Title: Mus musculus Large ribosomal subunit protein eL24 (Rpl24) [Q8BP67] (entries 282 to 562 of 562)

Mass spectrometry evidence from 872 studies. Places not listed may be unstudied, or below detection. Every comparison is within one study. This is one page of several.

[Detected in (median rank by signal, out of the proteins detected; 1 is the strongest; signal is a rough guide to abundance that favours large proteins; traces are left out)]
* monocytic MDSCs  no. 650 of 1900 (1 study)
* thalamus  no. 1400 of 8800 (1 study)
* brainstem  no. 1100 of 5000 (2 studies, 260 to 1900)
* back skin dermis  no. 660 of 1900 (1 study)
* cortical neurons (Mus musculus with West Nile virus)  no. 1100 of 4800 (1 study)
* Th2 cells  no. 1300 of 7200 (2 studies, 720 to 1900)
* colon secretory progenitor cells  no. 520 of 1100 (1 study)
* saliva  no. 820 of 2700 (1 study)
* ventral tegmental area  no. 910 of 3200 (1 study)
* podocytes  no. 1200 of 5500 (2 studies, 790 to 1600)
* motor cortex  no. 730 of 2100 (1 study)
* epididymal white adipose tissue  no. 1100 of 4800 (5 studies, 300 to 1900)
* cortex  no. 930 of 3400 (2 studies, 920 to 940)
* suprachiasmatic nucleus  no. 630 of 1500 (1 study)
* kidney abscess (Mus musculus with Staphylococcus aureus)  no. 740 of 2100 (1 study)
* cerebral cortex  no. 1100 of 4500 (15 studies, middle half 700 to 1500)
* visceral adipose tissue  no. 1500 of 8700 (1 study)
* quadriceps muscle  no. 930 of 3100 (3 studies, 610 to 1200)
* colon enterocytes  no. 640 of 1500 (1 study)
* hippocampal graft (Homo sapiens with Mus musculus)  no. 1500 of 7600 (1 study)
* synovial fluid  no. 760 of 2000 (1 study)
* prefrontal cortex  no. 1300 of 5600 (4 studies, 640 to 1500)
* skeletal muscle endothelial cells  no. 490 of 810 (1 study)
* cortical cultures  no. 890 of 2700 (2 studies, 250 to 1500)
* subcutaneous adipose tissue  no. 1600 of 8700 (1 study)
* bone marrow inflammatory monocytes  no. 1400 of 6700 (1 study)
* testis  no. 1300 of 5900 (7 studies, 210 to 3300)
* spleen T cells  no. 1000 of 3300 (1 study)
* cortical thymic epithelial cells  no. 960 of 2900 (1 study)
* brain  no. 1300 of 5200 (42 studies, middle half 780 to 1800)
* triceps brachii muscle  no. 810 of 2000 (1 study)
* activated CD4+ T cells  no. 1200 of 4600 (2 studies, 990 to 1500)
* colon tuft cells  no. 520 of 830 (1 study)
* naive CD4+ T cells  no. 1100 of 3500 (4 studies, 290 to 1400)
* cortical GFP-negative cells  no. 1200 of 3900 (2 studies, 1100 to 1200)
* intestinal smooth muscle  no. 580 of 960 (1 study)
* cortico-hippocampal neurons  no. 1200 of 3800 (1 study)
* hippocampus  no. 1200 of 4200 (39 studies, middle half 810 to 1500)
* nucleus accumbens  no. 1200 of 3600 (2 studies, 840 to 1500)
* activated splenocytes  no. 1400 of 5000 (1 study)
* lung neutrophils  no. 1200 of 4000 (2 studies, 510 to 2000)
* hypothalamus  no. 1400 of 5000 (8 studies, middle half 1100 to 1600)
* cochlea  no. 760 of 1500 (1 study)
* Renca cells  no. 600 of 920 (1 study)
* metaphase II oocytes  no. 810 of 1600 (1 study)
* 1-cell embryo  no. 900 of 2000 (2 studies, 810 to 1000)
* germinal vesicle oocytes  no. 1200 of 3800 (2 studies, 750 to 1700)
* skeletal muscle fibers  no. 830 of 1700 (2 studies, 430 to 1200)
* kidney cortex  no. 870 of 1800 (1 study)
* tendon  no. 980 of 2300 (3 studies, 88 to 1500)
* 4-cell embryo  no. 940 of 2000 (3 studies, 880 to 1000)
* superior mesenteric artery  no. 1000 of 2400 (1 study)
* 2-cell embryo  no. 1000 of 2200 (1 study)
* liver endothelial cells  no. 1400 of 4100 (1 study)
* heart infarct border zone  no. 1200 of 2900 (1 study)
* mixed forebrain culture  no. 1300 of 3300 (1 study)
* astrocytes  no. 1900 of 6800 (2 studies, 1100 to 2800)
* blood plasma  no. 1200 of 2400 (1 study)
* corpus callosum  no. 1800 of 5100 (2 studies, 1300 to 2300)
* sperm  no. 1700 of 4200 (3 studies, 1500 to 1700)
* cortical cultures (Mus musculus with Human alphaherpesvirus 1)  no. 1700 of 4100 (1 study)
* cerebrospinal fluid  no. 1400 of 2500 (2 studies)
* activated T cells  no. 1400 of 2300 (1 study)
* peripheral nerve  no. 1600 of 2900 (1 study)
* oocytes and preimplantation embryos  no. 1600 of 2600 (1 study)
* medial prefrontal cortex  no. 1700 of 2400 (1 study)
* skin fibroblasts  no. 3300 of 5400 (1 study)

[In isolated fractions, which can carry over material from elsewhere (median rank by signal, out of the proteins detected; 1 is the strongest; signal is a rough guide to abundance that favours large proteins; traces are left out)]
* embryonic stem cells, ribosome-associated proteins  no. 18 of 730 (1 study)
* iKras PDAC cells, RNA-bound proteins (OOPS interface)  no. 36 of 2200 (1 study)
* neocortex, polysomes  no. 37 of 2000 (1 study)
* neocortex, 80S ribosomes  no. 51 of 2200 (1 study)
* Engelbreth-Holm-Swarm sarcoma, extracellular matrix  no. 46 of 1600 (1 study)
* embryonic tissues, ribosomes  no. 32 of 570 (1 study)
* induced regulatory T cells, cell surface  no. 67 of 2400 (1 study)
* embryonic stem cells, mitotic chromosomes  no. 78 of 3100 (1 study)
* bone marrow, cytoplasm  no. 130 of 7300 (1 study)
* forebrain, ribosome-enriched fraction  no. 32 of 400 (1 study)
* stem cells, chromatin  no. 110 of 4300 (1 study)
* pluripotent stem cells, chromatin  no. 140 of 5600 (1 study)
* liver, post-nuclear supernatant  no. 120 of 3800 (1 study)
* B16-F10 cells, protein aggregates  no. 72 of 1400 (1 study)
* small intestinal epithelial cells, cytosol  no. 140 of 4900 (1 study)
* embryonic stem cells, ribosome pellet  no. 54 of 730 (1 study)
* frontal cortex, synaptosomes  no. 110 of 3000 (1 study)
* Neuro-2a cells, soluble fraction  no. 75 of 1300 (1 study)
* pancreas, extracellular matrix-enriched fraction  no. 74 of 1200 (1 study)
* pancreatic islets, culture medium  no. 23 of 110 (1 study)
* cortical neuron soma, soma  no. 170 of 5800 (1 study)
* mesothelial cells, cytosol  no. 150 of 4200 (1 study)
* RAW264.7 osteoclast-like cells, extracellular vesicles  no. 58 of 610 (1 study)
* embryonic stem cells, acid-extracted histones  no. 96 of 1200 (1 study)
* pachytene/diplotene/diakinesis spermatocytes, chromatin  no. 130 of 2000 (1 study)
* pancreas, peptide fraction (molecular weight cut-off filtrate)  no. 65 of 510 (1 study)
* GT1-7 cells, mitochondria  no. 170 of 3400 (1 study)
* RAW264.7 cells, exosomes  no. 85 of 790 (1 study)
* macrophages, ribosomes  no. 120 of 1400 (1 study)
* GT1-7 cells, light organelle pellet  no. 180 of 3500 (1 study)
* thymus, ribosomes  no. 48 of 230 (1 study)
* hepatic stellate cells, cytosol  no. 180 of 3100 (1 study)
* leptotene/zygotene spermatocytes, chromatin  no. 130 of 1700 (1 study)
* C2C12 cells, cytoplasm  no. 270 of 6900 (1 study)
* iKras PDAC cells, OOPS organic phase  no. 180 of 2600 (1 study)
* mesothelial cells, membranes  no. 270 of 6000 (1 study)
* testis, 80S ribosomes  no. 130 of 1400 (1 study)
* cortical neurons, membranes  no. 160 of 1900 (1 study)
* embryonic stem cells, nucleus  no. 280 of 5400 (2 studies, 210 to 360)
* liver, nuclear extract  no. 330 of 6500 (1 study)
* Matrigel, extracellular matrix  no. 89 of 460 (1 study)
* embryonic stem cells, chromatin  no. 250 of 3500 (4 studies, 66 to 690)
* embryonic stem cells, cytosol  no. 240 of 3300 (1 study)
* splenic dendritic cells, intracellular compartment  no. 160 of 1500 (1 study)
* small intestinal epithelial cells, membranes  no. 340 of 6400 (1 study)
* J774 macrophages, light membranes  no. 240 of 3100 (1 study)
* MC3T3-E1 cells, matrix vesicles  no. 190 of 1600 (1 study)
* E0771 LM2 cells, plasma membrane  no. 290 of 3300 (1 study)
* kidney, ribosomes  no. 89 of 310 (1 study)
* RAW264.7 cells, extracellular vesicles  no. 160 of 930 (1 study)
* heart, decellularized extracellular matrix  no. 260 of 2600 (1 study)
* MH-S cells, extracellular vesicles  no. 350 of 4300 (1 study)
* cerebral cortex, cytosol  no. 490 of 8200 (1 study)
* skeletal muscle, insoluble fraction  no. 240 of 1800 (1 study)
* cancer-associated fibroblasts, culture medium  no. 330 of 3400 (1 study)
* heart left ventricle, soluble fraction  no. 350 of 3800 (1 study)
* Neuro-2a cells, insoluble fraction  no. 160 of 800 (1 study)
* liver, mitochondria  no. 280 of 2300 (4 studies, 41 to 590)
* bone marrow, membranes  no. 550 of 8500 (1 study)
* prostate dorsolateral lobe, extracellular matrix  no. 210 of 1200 (1 study)
* liver, membranes  no. 390 of 3500 (1 study)
* hippocampus, cytosol  no. 600 of 7800 (1 study)
* brain, pericentric heterochromatin  no. 370 of 2800 (1 study)
* tail tendon, high salt/SDS extract  no. 240 of 1100 (1 study)
* hepatic stellate cells, membranes  no. 440 of 3900 (1 study)
* brown adipocytes, mitochondria  no. 440 of 3200 (1 study)
* cytotoxic T cells, extracellular vesicles  no. 300 of 1500 (1 study)
* brain, nucleus  no. 440 of 3100 (1 study)
* brain microvessels, microvascular fragments  no. 760 of 9100 (1 study)
* liver, nucleus  no. 420 of 2800 (1 study)
* embryonic fibroblasts, membranes  no. 490 of 3700 (1 study)
* brown adipose tissue, mitochondria  no. 540 of 4300 (1 study)
* inferior colliculus, synaptosome-enriched P2 fraction  no. 570 of 4700 (1 study)
* C2C12 myotubes, culture medium  no. 300 of 1200 (1 study)
* retina outer nuclear layer, outer nuclear layer  no. 490 of 3200 (1 study)
* spinal cord, insoluble fraction  no. 540 of 3800 (1 study)
* retina photoreceptor segments, photoreceptor segments  no. 480 of 3000 (1 study)
* 4T1 cells, extracellular vesicles  no. 290 of 1100 (1 study)
* bone marrow neutrophils, neutrophil extracellular traps  no. 600 of 4600 (1 study)
* tail tendon, soluble fraction  no. 450 of 2600 (1 study)
* splenic dendritic cells, plasma membrane  no. 330 of 1400 (1 study)
* liver, cytoplasm  no. 740 of 6600 (1 study)
* dental epithelium, nucleus  no. 410 of 2000 (1 study)
* bone marrow-derived dendritic cells, phagosomes  no. 440 of 2300 (1 study)
* embryonic fibroblasts, chromatin gradient fraction 2  no. 420 of 1900 (1 study)
* liver, extracellular matrix  no. 520 of 2800 (1 study)
* brain endothelial cells, culture medium  no. 450 of 2000 (1 study)
* hippocampus, soluble fraction  no. 390 of 1500 (1 study)
* cerebral cortex, synaptosomes  no. 910 of 8100 (1 study)
* C2C12 cells, nucleus  no. 790 of 5800 (1 study)
* kidney, nuclear extract  no. 880 of 7200 (1 study)
* T-cell blasts, exosomes  no. 580 of 3100 (1 study)
* epiblast stem cells, chromatin  no. 650 of 4000 (1 study)
* brain, extracellular vesicles  no. 510 of 2300 (2 studies, 150 to 870)
* cultured cancer cell lines, extracellular vesicles  no. 400 of 1400 (1 study)
* pancreas, soluble fraction  no. 680 of 4000 (1 study)
* brain endothelial cells, extracellular vesicles  no. 780 of 4900 (1 study)
* lung, nuclear extract  no. 950 of 7400 (1 study)
* heart, mitochondria  no. 470 of 1700 (1 study)
* hippocampus, autophagic vesicles  no. 490 of 1800 (1 study)
* primary hepatocytes, culture medium  no. 610 of 2900 (1 study)
* bone marrow neutrophils, neutrophil extracellular traps (Mus musculus with SFTS virus)  no. 780 of 4200 (1 study)
* embryonic stem cells, nuclear extract  no. 750 of 3800 (1 study)
* lung, insoluble fraction  no. 540 of 2000 (1 study)
* liver, pericentric heterochromatin  no. 560 of 2100 (1 study)
* retina, membranes  no. 650 of 2600 (2 studies, 280 to 1000)
* T-cell blasts, T-cell immunological synaptosomes  no. 740 of 3300 (1 study)
* forebrain excitatory neurons, nucleus  no. 600 of 2100 (1 study)
* intestinal organoids, mitochondria  no. 670 of 2700 (1 study)
* gastrocnemius muscle, soluble fraction  no. 870 of 4300 (1 study)
* skeletal muscle, soluble fraction  no. 770 of 3100 (1 study)
* hippocampus, synaptosomes  no. 780 of 3100 (3 studies, 710 to 880)
* early differentiated embryonic stem cells, chromatin  no. 930 of 4200 (1 study)
* heart, membranes  no. 890 of 3800 (2 studies, 400 to 1400)
* striatum, synaptosomes  no. 1300 of 7800 (1 study)
* hippocampus, P2 membrane fraction  no. 810 of 2900 (1 study)
* gonadal white adipocytes, culture medium  no. 1400 of 6900 (1 study)

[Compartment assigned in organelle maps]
* ribosome  kidney, liver, tibialis anterior muscle

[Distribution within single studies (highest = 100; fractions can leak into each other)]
* blastocyst 100, morula 74, 8-cell embryo 27, germinal vesicle oocytes 21, down to 4-cell embryo 12
* liver 100, spleen 71, kidney 50, lung 50, down to heart 36
* liver 100, kidney 42, brain 15
* spleen 100, thymus 99, lung 27, kidney 23
* blastocyst 100, morula 46, 8-cell embryo 37, late 1-cell embryo 27, down to 4-cell embryo 18
* liver 100, kidney 51, brain 33
* bone marrow 100, spleen 85, heart 46, stomach 46, down to skeletal muscle 14
* dorsal root ganglion 100, paw skin 84, dorsal spinal cord 26, sciatic nerve 16
* fractions of neural stem cells: cytosol 100, whole 50, nucleus 13
* fractions of 4T1 cells: large extracellular vesicles 100, 2800 g pellet 89, small extracellular vesicles 62, blebbisomes 25, down to motile vesicles 3

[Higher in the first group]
* mouse oocytes and preimplantation embryos; 8-cell embryo vs 4-cell embryo: 2x (n=3)
* aorta segments of adult male Ldlr-/- mice; angiotensin II infusion vs saline: 1.5x (n=48)
* aorta of Ldlr-deficient mice; high-fat diet vs regular chow diet, 6 months: 1.5x (n=4)
* primary B cells from mouse lymph nodes, activated in culture; LPS + IL-4 stimulation vs naive: 1.9x (n=3)
* CD19+ B cells sorted from lymph nodes of adult C57BL/6 mice; LPS and IL-4 (24 h) vs naive: 2x (n=3)
* splenic CD23+ B cells from mice, purified and stimulated in vitro; TLR9 ligand added vs none, in wild-type B cells stimulated with anti-IgM and anti-CD40: 1.5x (n=4)
* splenic CD23+ B cells from mice, purified and stimulated in vitro; TLR9 ligand added vs none, in Rock1 knockout B cells stimulated with anti-IgM and anti-CD40: 1.5x (n=4)
* B cells purified from lymph nodes of adult C57BL/6 mice; anti-CD40 + IL-4 (40 h) vs naive: 1.6x (n=3)
* B cells purified from lymph nodes of adult C57BL/6 mice; anti-IgM (40 h) vs naive: 2.4x (n=3)
* B cells purified from lymph nodes of adult C57BL/6 mice; anti-IgM + anti-CD40 (40 h) vs naive: 2.5x (n=3)
* B cells purified from lymph nodes of adult C57BL/6 mice; anti-IgM + anti-CD40 + IL-4 (40 h) vs naive: 2.2x (n=3)
* B cells purified from lymph nodes of adult C57BL/6 mice; anti-IgM + IL-4 (40 h) vs naive: 1.9x (n=3)
* blastocysts from C57BL/6J female x PWK/PhJ male mice, cultured in vitro from 8-cell embryos vs full-grown oocytes of C57BL/6J female mice; blastocyst vs full-grown oocyte: 4.8x (n=2)
* single pre-implantation mouse embryos; mTOR inhibitor (2 days) vs normal E4.5: 1.8x (n=5)
* flow-sorted bone marrow neutrophils of adult mice; Candida albicans infection (5 days) vs PBS injection: 1.9x (n=3)
* CD8+ T cells from wild-type mice; CD3/CD28 stimulation for 48 h vs not stimulated, Foxk1 knockout: 1.6x (n=4)
* cochleae of male BALB/c mice vs cochleae of adult male BALB/c mice; neonatal vs normal-hearing adult: quantified only in Neonate (n=3)
* decellularized extracellular matrix of colon from mice; DSS colitis day 80 vs healthy: 1.9x (n=5)
* ribosome-associated proteins enriched by RAPIDASH from mouse E14 embryonic stem cells vs ribosome-containing sucrose cushion pellet from mouse E14 embryonic stem cells; RAPIDASH eluate vs sucrose cushion pellet: 2x (n=3)
* epididymal visceral white adipose tissue of mice; 4 weeks high-fat diet then 4 weeks chow vs 8 weeks regular chow: 1.9x (n=5)
* mouse embryonic stem cell-derived gastruloids; 72 h vs 0 h: 1.7x (n=3)
* mouse embryonic stem cell-derived gastruloids; 96 h vs 0 h: 1.7x (n=3)
* medium conditioned for 24 h by gonadal white adipose tissue adipocytes from high-fat-diet-fed mice; medium from Atg7 knockout adipocytes vs medium from wild type adipocytes, both on high-fat diet: 1.7x (n=4)
* immortalized bone-marrow-derived macrophages from mice; Pam3CSK4 (100 ng/mL, 6 h) vs untreated: 1.6x (n=3)
* immortalized mouse macrophages (wild type); LPS (6 h) vs untreated: 2.2x (n=3)
* immortalized mouse macrophages (wild type); LPS (24 h) vs untreated: 1.8x (n=3)
* immortalized mouse macrophages with CRISPR MARCKS knockout; LPS (6 h) vs untreated, in MARCKS knockout cells: 2.8x (n=3)
* immortalized mouse macrophages with CRISPR MARCKS knockout; LPS (24 h) vs untreated, in MARCKS knockout cells: 2.4x (n=3)
* intestinal epithelial cells isolated from the colon of mice; wild-type Citrobacter rodentium infection vs uninfected: 1.3x (n=2)
* extracellular vesicles from J774 mouse macrophage cultures; Coxiella burnetii infection vs uninfected: 1.6x
* liver of BALB/c nude mice; SEKI melanoma xenograft cachexia vs tumour-free controls, females: 1.4x (n=2)
* cultured primary mouse mast cells; IL-4 vs untreated: 1.9x (n=4)
* cultured primary mouse mast cells; IgE and IL-4 vs untreated: 2.1x (n=4)
* cultured primary mouse mast cells; IgE and IL-33 vs untreated: 1.8x (n=4)
* cultured primary mouse mast cells; IL-4 and IL-33 vs untreated: 2.7x (n=4)
* cultured primary mouse mast cells; IgE, IL-4 and IL-33 vs untreated: 2.7x (n=4)
* CD11b-positive microglia isolated from cerebrum of mice; APP NL-G-F knock-in vs wild type, 12 months old: 1.9x (n=3)
* oocyte-like cells (mini-oocytes) induced in culture from mouse embryonic stem cells vs fully grown oocytes collected from ovaries of mice; 4F mini-oocytes (day 21) vs in vivo fully grown oocytes: 1.8x (n=3)
* naive CD4+ T cells purified from spleens of mice; 24 h activation with anti-CD3/CD28 vs resting, young mice: 1.8x (n=3)
* right ventricle of mice; Pkp2 conditional knockout vs control: 1.4x (n=5)
* flow-sorted splenic CD4+ T cells from Plasmodium chabaudi-infected mice at day 6 of infection; activated (CD11a-positive) vs control (CD11a-negative) CD4+ T cells, in P2rx7 knockout mice: 1.6x (n=3)
* superior mesenteric artery of 14-week-old mice; smooth muscle-specific LRP1 knockout vs wild type: 1.6x (n=4)

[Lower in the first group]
* splenic follicular B cells from mice, sorted and activated in culture with anti-IgM and IL-4 for 24 h; Myc knockout vs control: 1.7x (n=3)
* naive CD4 T cells from mouse lymph nodes, FACS sorted and activated for 20 h on plate-bound anti-CD3 and anti-CD28; Cmtr1 conditional knockout vs control: 1.5x (n=4)
* membrane fraction of bone marrow cells from INR leukemic mice cultured ex vivo; methyl beta-cyclodextrin (6 h) vs vehicle: 2.1x (n=3)
* conditioned medium (secretome) of cultured wild-type mouse bone marrow-derived macrophages; M1 polarisation vs M0, wild-type macrophages: 2x (n=4)
* brain of C57BL/6J mice; 4 weeks vs 1 week of age: 1.7x (n=9)
* cultured mouse cells with mutant ZNG1 vs cultured mouse cells with wild-type ZNG1; ZNG1 mutant vs wild type, both with Beng50: 2x (n=4)
* chromatin purified by SPACE from 46C mouse embryonic stem cells; 2i + LIF medium vs serum + LIF medium: 1.6x (n=2)
* neutrophils differentiated from mouse Hoxb8 cells for 4 days vs mouse Hoxb8 cell-derived progenitors, before differentiation; day 4 neutrophils vs day 0 progenitors, control cells: 2.2x (n=3)
* liver of mice; CDAHFD vs regular chow: 1.7x (n=6)
* liver of mice; high-fat diet vs normal chow diet: 1.6x (n=8)
* quiescent primary lung fibroblasts from mice, grown to confluence in culture; 450 mOsm/l medium vs 350 mOsm/l control, both at 37 °C: 1.8x (n=2)
* quiescent primary lung fibroblasts from mice, grown to confluence in culture; 32 °C vs 37 °C, both in 350 mOsm/l medium: 1.6x (n=2)
* matrix vesicles isolated from extracellular matrix of MC3T3-E1 mouse osteoblast cultures; day 21 vs day 7 of osteogenic differentiation: 5.3x (n=3)
* neocortex lysate of CD-1 mice; E15.5 vs E14: 1.8x (n=3)
* tibialis anterior skeletal muscle of adult mice; p300/CBP double knockout (day 5) vs wild type: 1.4x (n=3)

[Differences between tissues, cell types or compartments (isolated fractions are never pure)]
* extracellular vesicles from mouse 4T1 breast cancer cells; MoVes vs small EVs: 19x lower (n=3)
* extracellular vesicles from mouse 4T1 breast cancer cells; MoVes vs large EVs: 39x lower (n=3)
* Mus musculus; brain capillary fraction vs whole brain lysate: 1.8x higher (n=4)
* Mus musculus; isolated brain endothelial cells vs full brain tissue: 1.6x higher (n=4)
* Mus musculus; dorsal spinal cord vs dorsal root ganglia: 3.8x lower (n=6)
* laser-capture microdissected regions of mouse small intestine; crypt region (Paneth cell-enriched) vs smooth muscle: 2.8x higher (n=3)
* Mus musculus; kidney vs brain: 2.7x higher (n=2)
* Mus musculus; kidney vs brain: 1.5x higher (n=2)
* Mus musculus nuclear extract; kidney vs liver, ZT4: 2.7x lower (n=3)
* Mus musculus nuclear extract; kidney vs liver, ZT7: 3.6x lower (n=3)
* Mus musculus; liver vs kidney: 2x higher (n=4)
* Mus musculus; liver vs brain: 6.6x higher (n=2)
* Mus musculus; liver vs brain: 3x higher (n=2)
* Mus musculus membranes; lung vs liver: 3.1x lower (n=3)
* Mus musculus nuclear extract; lung vs liver, ZT7: 5.8x lower (n=3)
* Mus musculus nuclear extract; lung vs liver, ZT10: 3x lower (n=3)
* mouse neural stem cells; nucleus vs whole cell input: 3.9x lower (n=4)
* mouse neural stem cells; nucleus vs cytosol: 7.9x lower (n=4)
* Mus musculus; sorted mast cells vs total peritoneal exudate cells: 3.5x lower (n=6)
* Mus musculus; pDC vs cDC1: 1.7x lower (n=4)
* Mus musculus T-cell blasts; TIS vs parental cell lysate: 3x lower (n=3)
* Mus musculus T-cell blasts; TIS vs parental cell lysate: 2.1x lower (n=3)

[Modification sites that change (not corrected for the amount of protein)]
* S64 phosphorylation (Q8BP67): mouse Ba/F3 pro-B cells expressing JAK2 V617F; Ybx1 shRNA knockdown vs non-targeting shRNA: 1.6x lower (n=4)
* S64 phosphorylation (Q8BP67): left brain hemisphere (without cerebellum) of male mice; HJ8.5 anti-Tau antibody vs vehicle in K3 mice: 3.5x lower (n=4)
* S86 phosphorylation (P83731): Erk1-knockout, Erk2-null mouse embryonic stem cells expressing analogue-sensitive Erk2 Q103A and inducible cRAF-ErT2; 4OHT induction of cRAF-ErT2 (2 h) vs non-induced, both with DMSO: 1.3x higher (n=3)
* S86 phosphorylation (Q8BP67): hippocampus of adult male C57BL/6N mice; pilocarpine-induced status epilepticus vs mock treatment, both 4 h after, diazepam given to both: 2.1x higher (n=4)
* S86 phosphorylation (Q8BP67): liver of mice; long-acting glucagon analogue vs vehicle, chow diet: 1.7x higher (n=4)
* S86 phosphorylation (Q8BP67): mouse NMuMG mammary epithelial cells stably expressing the indicated construct; Fgfr2 lacking exon 18 overexpression vs GFP: 2.5x higher (n=4)
* T83 phosphorylation (P83731): Erk1-knockout, Erk2-null mouse embryonic stem cells expressing analogue-sensitive Erk2 Q103A and inducible cRAF-ErT2; 4OHT induction of cRAF-ErT2 (2 h) vs non-induced, both with DMSO: 1.5x higher (n=3)